# Protein abundance in untreated chickpea (Cicer arietinum) plants (rows 1–281 of 3941)

Whole chickpea plants grown without treatment served as the reference for a study of how millimeter-wave irradiation affects chickpea growth under flooding stress. Flooding starves roots of oxygen and is a major constraint on legume crops. Millimeter waves are high-frequency electromagnetic radiation that has been tested as a treatment to improve plant stress tolerance.

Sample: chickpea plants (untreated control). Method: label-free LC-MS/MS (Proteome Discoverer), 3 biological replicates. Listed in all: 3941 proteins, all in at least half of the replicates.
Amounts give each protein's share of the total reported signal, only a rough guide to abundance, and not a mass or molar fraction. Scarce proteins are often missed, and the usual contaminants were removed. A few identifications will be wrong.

| rank | gene | protein name | abundance (ppm) |
| --- | --- | --- | --- |
| 1 | LOC101491624 | Lipoxygenase | 31000 |
| 2 | LOC101490782 | 5-methyltetrahydropteroyltriglutamate--homocysteine S-methyltransferase | 22000 |
| 3 | LOC105851539 | Ribulose bisphosphate carboxylase small chain | 19000 |
| 4 | LOC101501450 | heat shock cognate 70 kDa protein 2-like isoform X3 | 11000 |
| 5 | LOC101500213 | ATP synthase subunit beta | 10000 |
| 6 | LOC101491931 | Lipoxygenase | 9200 |
| 7 | LOC101491735 | heat shock cognate protein 80 | 9000 |
| 8 | LOC101493895 | elongation factor 2 | 8600 |
| 9 | LOC101503231 | ruBisCO large subunit-binding protein subunit alpha, chloroplastic | 6800 |
| 10 | LOC101494314 | Sucrose synthase | 6800 |
| 11 | TUBB | Tubulin beta chain | 6400 |
| 12 | LOC101491885 | Serine hydroxymethyltransferase | 6400 |
| 13 | LOC101512130 | ruBisCO large subunit-binding protein subunit beta, chloroplastic | 6300 |
| 14 | LOC113787047 | H(+)-transporting two-sector ATPase | 5600 |
| 15 | GAPDH | Glyceraldehyde-3-phosphate dehydrogenase | 5500 |
| 16 | LOC101491799 | Amine oxidase | 5200 |
| 17 | LOC101497047 | enolase-like | 5000 |
| 18 | LOC101512214 | dehydrin ERD14-like | 4700 |
| 19 | LOC101492222 | Adenosylhomocysteinase | 4600 |
| 20 | LOC101502182 | oxygen-evolving enhancer protein 1, chloroplastic | 4400 |
| 21 | LOC101508592 | triosephosphate isomerase, cytosolic | 4300 |
| 22 | LOC101498271 | Malate dehydrogenase | 4200 |
| 23 | LOC101508227 | Adenosine kinase | 4200 |
| 24 | LOC101509298 | 60S ribosomal protein L4-like | 4200 |
| 25 | ALDC | Fructose-bisphosphate aldolase, cytoplasmic isozyme | 4200 |
| 26 | LOC101499744 | Malate dehydrogenase | 4200 |
| 27 | ACTIN | actin-3 | 4100 |
| 28 | LOC101511865 | Calreticulin | 4100 |
| 29 | LOC101512854 | Protein disulfide-isomerase | 4000 |
| 30 | Bglc-2 | Non-cyanogenic beta-glucosidase | 3900 |
| 31 | 1433 | 14-3-3-like protein | 3800 |
| 32 | LOC101496901 | Fructose-bisphosphate aldolase | 3800 |
| 33 | LOC101490532 | aldehyde dehydrogenase family 2 member B7, mitochondrial isoform X1 | 3600 |
| 34 | ahc | Adenosylhomocysteinase | 3600 |
| 35 | IF4A | eukaryotic initiation factor 4A | 3400 |
| 36 | LOC101515489 | Elongation factor 1-alpha | 3400 |
| 37 | LOC101498978 | ATP citrate synthase | 3400 |
| 38 | LOC101513877 | GDSL esterase/lipase CPRD49-like | 3400 |
| 39 | LOC101496011 | Chlorophyll a-b binding protein, chloroplastic | 3400 |
| 40 | LOC101499290 | stromal 70 kDa heat shock-related protein, chloroplastic | 3400 |
| 41 | LOC101500044 | pathogenesis-related protein 10 | 3300 |
| 42 | LOC101497640 | L-ascorbate peroxidase | 3200 |
| 43 | LOC101491298 | Lipoxygenase | 3200 |
| 44 | LOC101496708 | UDP-arabinopyranose mutase | 3200 |
| 45 | kpi1 | Kunitz proteinase inhibitor-1 | 3200 |
| 46 | LOC101493087 | 40S ribosomal protein S18-like | 3100 |
| 47 | LOC101515209 | Methylenetetrahydrofolate reductase | 3100 |
| 48 | LOC101506568 | Phosphoglycerate kinase | 3000 |
| 49 | LOC101505155 | Non-specific lipid-transfer protein | 3000 |
| 50 | LOC101489484 | UTP--glucose-1-phosphate uridylyltransferase | 3000 |
| 51 | LOC101513091 | V-ATPase 69 kDa subunit | 3000 |
| 52 | LOC101502662 | Clathrin heavy chain | 3000 |
| 53 | LOC101496237 | elongation factor 1-gamma | 3000 |
| 54 | LOC101499662 | cell division control protein 48 homolog D | 2900 |
| 55 | LOC101510766 | 40S ribosomal protein S4 | 2800 |
| 56 | LOC101506903 | Phosphoglycerate kinase | 2800 |
| 57 | CHS | Chalcone synthase | 2700 |
| 58 | LOC101511116 | Nucleoside diphosphate kinase | 2700 |
| 59 | RS3A | 40S ribosomal protein S3a | 2700 |
| 60 | LOC101507630 | probable fructokinase-4 | 2600 |
| 61 | LOC101494711 | Uncharacterized protein LOC101494711 | 2600 |
| 62 | LOC101492999 | 60S ribosomal protein L9 | 2600 |
| 63 | LOC101511804 | 60S acidic ribosomal protein P2B-like | 2500 |
| 64 | atpA | ATP synthase subunit alpha, chloroplastic | 2500 |
| 65 | LOC101497635 | chaperone protein ClpC, chloroplastic | 2500 |
| 66 | LOC101500760 | ATP synthase subunit b', chloroplastic | 2500 |
| 67 | LOC101493001 | 40S ribosomal protein S2-3-like | 2500 |
| 68 | LOC101511760 | Transketolase | 2500 |
| 69 | DRR49a | Pathogenesis-related protein 10 | 2500 |
| 70 | LOC101489622 | 60S acidic ribosomal protein P2-4-like | 2400 |
| 71 | LOC101512802 | Phosphoglycerate mutase (2,3-diphosphoglycerate-independent) | 2400 |
| 72 | LOC101509611 | 40S ribosomal protein S3-3 | 2400 |
| 73 | LOC101513296 | myosin-9 isoform X2 | 2400 |
| 74 | LOC101497480 | 60S acidic ribosomal protein P0 | 2300 |
| 75 | LOC101494120 | ribulose bisphosphate carboxylase/oxygenase activase, chloroplastic | 2300 |
| 76 | LOC101507957 | Aconitate hydratase | 2300 |
| 77 | LOC101500026 | UDP-D-apiose/UDP-D-xylose synthase 2 | 2300 |
| 78 | LOC101502845 | heat shock cognate 70 kDa protein 2-like isoform X1 | 2300 |
| 79 | LOC101495809 | 40S ribosomal protein S5-like | 2300 |
| 80 | LOC101505130 | glyceraldehyde-3-phosphate dehydrogenase B, chloroplastic | 2300 |
| 81 | LOC101489296 | monodehydroascorbate reductase | 2300 |
| 82 | LOC101501824 | Phosphoglucomutase (alpha-D-glucose-1,6-bisphosphate-dependent) | 2300 |
| 83 | LOC101508167 | NADPH-protochlorophyllide oxidoreductase | 2200 |
| 84 | LOC101500116 | Peptidyl-prolyl cis-trans isomerase | 2200 |
| 85 | LOC101513726 | Phospholipase D | 2200 |
| 86 | LOC101491392 | 60S ribosomal protein L7-2-like | 2200 |
| 87 | LOC101502905 | 60S ribosomal protein L28-2-like | 2100 |
| 88 | LOC101511239 | Acetyl-CoA carboxylase | 2100 |
| 89 | LOC101502961 | Vacuolar proton pump subunit B | 2100 |
| 90 | LOC101490353 | Isocitrate dehydrogenase | 2000 |
| 91 | LOC101511749 | S-adenosylmethionine synthase | 2000 |
| 92 | LOC101492014 | non-cyanogenic beta-glucosidase | 2000 |
| 93 | LOC101488227 | leucine aminopeptidase 1-like | 2000 |
| 94 | LOC101489775 | 40S ribosomal protein S14 | 2000 |
| 95 | LOC101514127 | Phosphoenolpyruvate carboxylase | 1900 |
| 96 | LOC101512901 | 60S ribosomal protein L5 | 1900 |
| 97 | LOC101488993 | Ribonuclease | 1900 |
| 98 | LOC101508670 | 60S ribosomal protein L13 | 1900 |
| 99 | LOC101507310 | 40S ribosomal protein SA | 1900 |
| 100 | LOC101513092 | translationally-controlled tumor protein homolog | 1900 |
| 101 | LOC101499631 | MLP-like protein 423 | 1900 |
| 102 | IFR | Isoflavone reductase | 1900 |
| 103 | LOC101508466 | elongation factor Tu, chloroplastic | 1900 |
| 104 | LOC101496840 | ADP,ATP carrier protein 1, mitochondrial-like | 1800 |
| 105 | LOC101513028 | heat shock protein 90-5, chloroplastic | 1800 |
| 106 | LOC101494664 | 60S ribosomal protein L22-2 | 1800 |
| 107 | LOC101511903 | Ketol-acid reductoisomerase | 1800 |
| 108 | PPI | Peptidyl-prolyl cis-trans isomerase | 1800 |
| 109 | LOC101499238 | nascent polypeptide-associated complex subunit alpha-like protein 1 | 1800 |
| 110 | LOC101513499 | Catalase | 1800 |
| 111 | RPL18 | 60S ribosomal protein L18 | 1800 |
| 112 | LOC101511058 | Glutamine synthetase | 1800 |
| 113 | LOC101499157 | 28 kDa ribonucleoprotein, chloroplastic | 1800 |
| 114 | LOC101506820 | UDP-glucose 6-dehydrogenase | 1700 |
| 115 | LOC101514969 | presequence protease 1, chloroplastic/mitochondrial-like | 1700 |
| 116 | LOC101514690 | Nascent polypeptide-associated complex subunit beta | 1700 |
| 117 | LOC101493610 | Glyceraldehyde-3-phosphate dehydrogenase | 1700 |
| 118 | LOC101504198 | Tubulin beta chain | 1700 |
| 119 | LOC101509898 | 6-phosphogluconate dehydrogenase, decarboxylating | 1700 |
| 120 | LOC101493324 | Glutamate-1-semialdehyde 2,1-aminomutase | 1700 |
| 121 | LOC101499849 | Glutamine synthetase | 1700 |
| 122 | LOC101510250 | chaperonin CPN60-2, mitochondrial-like | 1700 |
| 123 | LOC101515120 | heat shock cognate protein 80 | 1700 |
| 124 | LOC101496317 | glutathione S-transferase DHAR2-like | 1600 |
| 125 | LOC101511896 | 60S ribosomal protein L27a-3 | 1600 |
| 126 | LOC101505264 | Ribosomal protein | 1600 |
| 127 | LOC101506313 | Glycine cleavage system P protein | 1600 |
| 128 | LOC101490833 | Cold shock protein | 1600 |
| 129 | LOC101494512 | Mg-protoporphyrin IX chelatase | 1600 |
| 130 | LOC101497414 | endoplasmin homolog isoform X1 | 1600 |
| 131 | LOC101513733 | aldehyde dehydrogenase family 7 member A1 | 1600 |
| 132 | LOC101504284 | probable mannitol dehydrogenase | 1500 |
| 133 | LOC101494373 | 40S ribosomal protein S19-3 | 1500 |
| 134 | LOC101491477 | heat shock 70 kDa protein 15 | 1500 |
| 135 | LOC101489968 | calnexin homolog | 1500 |
| 136 | tpi3 | Trypsin protein inhibitor 3 | 1500 |
| 137 | LOC101494387 | puromycin-sensitive aminopeptidase | 1500 |
| 138 | LOC101503701 | probable mitochondrial-processing peptidase subunit beta, mitochondrial | 1500 |
| 139 | LOC101512668 | 60S ribosomal protein L12-like | 1500 |
| 140 | LOC101492681 | 60S ribosomal protein L7-2 | 1500 |
| 141 | LOC101504338 | 40S ribosomal protein S8 | 1500 |
| 142 | LOC101493594 | elongation factor 1-beta | 1500 |
| 143 | LOC101498889 | Carbonic anhydrase | 1500 |
| 144 | LOC101493953 | Pyrophosphate--fructose 6-phosphate 1-phosphotransferase subunit alpha | 1500 |
| 145 | LOC101514179 | 40S ribosomal protein S12 | 1500 |
| 146 | LOC101510396 | Malic enzyme | 1500 |
| 147 | LOC101495306 | Tubulin beta chain | 1400 |
| 148 | LOC101504640 | Malate dehydrogenase | 1400 |
| 149 | FER2 | Ferritin | 1400 |
| 150 | LOC101507457 | Transaldolase | 1400 |
| 151 | LOC101494343 | Chlorophyll a-b binding protein, chloroplastic | 1400 |
| 152 | LOC101511270 | ABA-responsive protein ABR18-like | 1400 |
| 153 | LOC101495698 | Carbamoyl-phosphate synthase (glutamine-hydrolyzing) | 1400 |
| 154 | LOC101513614 | luminal-binding protein | 1400 |
| 155 | LOC101504210 | S-adenosylmethionine synthase | 1400 |
| 156 | A0A076L2J5 | Heat shock protein | 1300 |
| 157 | LOC101491024 | Uncharacterized protein LOC101491024 | 1300 |
| 158 | LOC101514704 | 40S ribosomal protein S17-like | 1300 |
| 159 | psbB | Photosystem II CP47 reaction center protein | 1300 |
| 160 | LOC101506136 | betaine aldehyde dehydrogenase 1, chloroplastic | 1300 |
| 161 | LOC101498149 | elongation factor 1-delta 2-like | 1300 |
| 162 | LOC101515566 | 60S ribosomal protein L7a | 1300 |
| 163 | LOC101496948 | 60S acidic ribosomal protein P1-3-like | 1300 |
| 164 | LOC101495316 | oxygen-evolving enhancer protein 3, chloroplastic-like | 1300 |
| 165 | LOC101508569 | Chalcone-flavonone isomerase family protein | 1300 |
| 166 | LOC101492789 | Fumarylacetoacetase | 1300 |
| 167 | LOC101505461 | Biotin carboxylase | 1300 |
| 168 | LOC101497886 | pleiotropic drug resistance protein 1-like | 1300 |
| 169 | LOC101512380 | 2-oxoglutarate dehydrogenase, mitochondrial-like | 1300 |
| 170 | LOC101497433 | LL-diaminopimelate aminotransferase, chloroplastic | 1300 |
| 171 | LOC101506890 | glycine-rich RNA-binding protein-like | 1200 |
| 172 | LOC101489871 | dihydrolipoyl dehydrogenase, mitochondrial | 1200 |
| 173 | LOC101505987 | Annexin | 1200 |
| 174 | LOC101492631 | 60S ribosomal protein L21-1-like | 1200 |
| 175 | LOC101513840 | stress-response A/B barrel domain-containing protein At5g22580 | 1200 |
| 176 | LOC101494223 | 50S ribosomal protein L12, chloroplastic-like | 1200 |
| 177 | LOC101499226 | 60S ribosomal protein L8-3 | 1200 |
| 178 | LOC101490851 | 20 kDa chaperonin, chloroplastic-like | 1200 |
| 179 | LOC101513477 | D-3-phosphoglycerate dehydrogenase | 1200 |
| 180 | LOC101514326 | Uncharacterized protein LOC101514326 | 1200 |
| 181 | gdi | Guanosine nucleotide diphosphate dissociation inhibitor | 1200 |
| 182 | LOC101503151 | Glutaredoxin-dependent peroxiredoxin | 1200 |
| 183 | LOC101495311 | 40S ribosomal protein S24 | 1100 |
| 184 | LOC101514196 | Phosphoserine aminotransferase | 1100 |
| 185 | LOC101514301 | H(+)-exporting diphosphatase | 1100 |
| 186 | LOC101511081 | CCT-theta | 1100 |
| 187 | LOC101514953 | 40S ribosomal protein S20-2 | 1100 |
| 188 | LOC101509608 | Pyruvate kinase | 1100 |
| 189 | LOC101498643 | 26S proteasome non-ATPase regulatory subunit 2 homolog | 1100 |
| 190 | LOC101495151 | isoflavone 4'-O-methyltransferase | 1100 |
| 191 | LOC101490554 | fasciclin-like arabinogalactan protein 2 | 1100 |
| 192 | LOC101498888 | Pyruvate kinase | 1100 |
| 193 | LOC101503614 | Fructose-bisphosphate aldolase | 1100 |
| 194 | LOC101495496 | Plasma membrane ATPase | 1100 |
| 195 | LOC101497510 | GDP-mannose 3,5-epimerase 2-like | 1100 |
| 196 | LOC101496575 | Coatomer subunit gamma | 1100 |
| 197 | LOC101504252 | Seryl-tRNA synthetase | 1100 |
| 198 | LOC101512372 | E1 ubiquitin-activating enzyme | 1100 |
| 199 | LOC101493377 | MLP-like protein 43 | 1100 |
| 200 | LOC101506140 | ERBB-3 BINDING PROTEIN 1-like isoform X1 | 1100 |
| 201 | LOC101495326 | Tubulin beta chain | 1100 |
| 202 | LOC101497922 | Uncharacterized protein LOC101497922 | 1100 |
| 203 | LOC101514175 | Pyrophosphate--fructose 6-phosphate 1-phosphotransferase subunit beta | 1100 |
| 204 | LOC101508289 | Germin-like protein | 1000 |
| 205 | LOC101507995 | Serine hydroxymethyltransferase | 1000 |
| 206 | LOC101494739 | alpha-xylosidase 1-like | 1000 |
| 207 | LOC101511586 | Xylose isomerase | 1000 |
| 208 | LOC101513663 | NAD(P)H-dependent 6'-deoxychalcone synthase | 1000 |
| 209 | LOC101492376 | outer plastidial membrane protein porin | 1000 |
| 210 | LOC101500449 | 14-3-3-like protein | 1000 |
| 211 | LOC101505511 | CCT-beta | 1000 |
| 212 | LOC101494428 | hsp70-Hsp90 organizing protein 3-like | 1000 |
| 213 | LOC101512659 | gamma aminobutyrate transaminase 1, mitochondrial | 1000 |
| 214 | LOC101506661 | Photosystem I reaction center subunit III | 1000 |
| 215 | LOC101504983 | Chlorophyll a-b binding protein, chloroplastic | 990 |
| 216 | LOC101504625 | Lactoylglutathione lyase | 970 |
| 217 | LOC101499337 | Ribosomal protein L15 | 970 |
| 218 | LOC101508623 | Aspartate--tRNA ligase | 960 |
| 219 | LOC101500090 | probable aldo-keto reductase 1 | 960 |
| 220 | LOC101508045 | 60S ribosomal protein L13a-4 | 960 |
| 221 | LOC101489491 | acetyl-CoA acetyltransferase, cytosolic 1 | 960 |
| 222 | LOC101508956 | probable aquaporin TIP-type | 950 |
| 223 | LOC101498632 | NADH dehydrogenase [ubiquinone] iron-sulfur protein 1, mitochondrial | 950 |
| 224 | petA | Cytochrome f | 940 |
| 225 | LOC101511327 | glutathione S-transferase L3-like | 940 |
| 226 | LOC101512340 | UDP-glucuronic acid decarboxylase 6 isoform X1 | 940 |
| 227 | LOC101500862 | isoflavone reductase-like protein | 940 |
| 228 | LOC101501345 | 40S ribosomal protein S6 | 930 |
| 229 | LOC101512652 | 40S ribosomal protein S7 | 920 |
| 230 | LOC101497409 | Aspartate aminotransferase | 920 |
| 231 | LOC101491257 | Glyceraldehyde-3-phosphate dehydrogenase | 920 |
| 232 | LOC101510337 | Uncharacterized protein At5g02240-like | 920 |
| 233 | LOC101507582 | Glutamate decarboxylase | 910 |
| 234 | LOC101501008 | ATP citrate synthase | 910 |
| 235 | LOC101491151 | Alpha-MPP | 900 |
| 236 | LOC101507421 | T-complex protein 1 subunit delta | 900 |
| 237 | LOC101511778 | probable aquaporin PIP-type 7a | 890 |
| 238 | LOC101507305 | aspartyl protease AED3 | 890 |
| 239 | LOC101506916 | Asparagine synthetase [glutamine-hydrolyzing] | 890 |
| 240 | LOC101500139 | Transketolase | 880 |
| 241 | LOC101501749 | 2-hydroxyacyl-CoA lyase | 880 |
| 242 | LOC101502005 | 2-hydroxyisoflavanone dehydratase-like | 880 |
| 243 | LOC101493226 | 60S ribosomal protein L6-2-like isoform X1 | 870 |
| 244 | LOC101511312 | 40S ribosomal protein S15-4-like | 870 |
| 245 | LOC101495137 | Plastocyanin | 870 |
| 246 | LOC101506144 | Alpha-1,4 glucan phosphorylase | 860 |
| 247 | LOC101512994 | subtilisin-like protease SBT1.7 | 860 |
| 248 | LOC101504027 | fasciclin-like arabinogalactan protein 10 | 860 |
| 249 | LOC101509335 | induced stolen tip protein TUB8 | 850 |
| 250 | LOC101506534 | Aminopeptidase | 850 |
| 251 | LOC101512861 | Pyruvate kinase | 840 |
| 252 | LOC101505722 | albumin-2-like | 840 |
| 253 | PAD1 | Proteasome subunit alpha type-7 | 840 |
| 254 | LOC101497146 | 60S acidic ribosomal protein P0 | 830 |
| 255 | LOC101508784 | 40S ribosomal protein S16-like | 830 |
| 256 | LOC101510708 | Diadenosine tetraphosphate synthetase | 830 |
| 257 | LOC101503587 | Ferredoxin--NADP reductase, chloroplastic | 830 |
| 258 | LOC101508443 | Protein disulfide-isomerase | 830 |
| 259 | LOC101495700 | Aminomethyltransferase | 830 |
| 260 | LOC101512978 | actin-depolymerizing factor 2 | 830 |
| 261 | LOC101488280 | Prolyl-tRNA synthetase | 820 |
| 262 | LOC101511617 | T-complex protein 1 subunit gamma | 820 |
| 263 | LOC101513309 | aquaporin PIP2-7 | 820 |
| 264 | LOC101502575 | NADH:ubiquinone reductase (non-electrogenic) | 810 |
| 265 | LOC101500149 | Citrate synthase | 800 |
| 266 | LOC101493198 | Proteasome subunit alpha type | 800 |
| 267 | LOC105852226 | cytochrome b5 | 800 |
| 268 | LOC101502702 | T-complex protein 1 subunit zeta 2 | 800 |
| 269 | LOC101489034 | alanine aminotransferase 2-like | 800 |
| 270 | LOC101497443 | Tubulin beta chain | 790 |
| 271 | LOC101504056 | NADH dehydrogenase [ubiquinone] flavoprotein 1, mitochondrial | 780 |
| 272 | Q9SXU4 | Plastoquinol-plastocyanin reductase | 780 |
| 273 | LOC101500474 | caffeoyl-CoA O-methyltransferase 5-like | 770 |
| 274 | LOC101497566 | Proteasome subunit alpha type | 770 |
| 275 | LOC101491576 | Lipoxygenase | 770 |
| 276 | LOC101515627 | Aconitate hydratase | 760 |
| 277 | LOC101509467 | chaperonin CPN60-like 2, mitochondrial | 760 |
| 278 | LOC105852647 | MLP-like protein 28 | 760 |
| 279 | LOC101493504 | Succinate--CoA ligase | 760 |
| 280 | LOC101503285 | protein transport protein SEC31 homolog B | 760 |
| 281 | LOC101506447 | ras-related protein RABE1c | 750 |

Lipoxygenases are among the most abundant proteins, as is typical of legume seeds and young seedlings. Photosynthetic proteins such as the Rubisco small subunit, Rubisco-binding chaperonins, oxygen-evolving enhancer protein 1 and chlorophyll a-b binding protein also rank highly. They sit alongside methionine-cycle enzymes (methionine synthase, adenosylhomocysteinase), glycolytic enzymes, chaperones and the dehydrin ERD14.